# Habp2, Factor VII-activating protease, Rattus norvegicus [Q6L711]

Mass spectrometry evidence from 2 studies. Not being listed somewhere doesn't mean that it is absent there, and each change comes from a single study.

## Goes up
• 3 h after oleic acid vs before treatment, in lung tissue of rats: 4.3x (n=3)
• 6 h after oleic acid vs before treatment, in lung tissue of rats: 3.6x (n=3)

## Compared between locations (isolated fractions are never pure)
• defect callus with scaffold vs contralateral bone, non-diabetic rats, 21 days, in femoral bone tissue of rats: 2.3x lower (n=4)